Regulator of chromosome condensation (rcc1) in Xenopus laevis

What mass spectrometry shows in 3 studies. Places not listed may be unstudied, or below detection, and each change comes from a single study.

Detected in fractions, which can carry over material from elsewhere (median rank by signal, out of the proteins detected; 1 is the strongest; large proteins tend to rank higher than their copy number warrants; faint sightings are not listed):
* egg extract, chromatin: no. 210 of 1100 (3 studies, 82 to 230)

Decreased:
* UV-C irradiated DNA vs untreated DNA — sperm chromatin re-isolated from Xenopus laevis egg extract — 1.6× (n=4)
* UV-C (2000 J/m2) treated vs untreated sperm chromatin, both in mock-depleted extract — chromatin-bound proteins from sperm chromatin incubated in Xenopus laevis egg extract — 1.6× (n=4)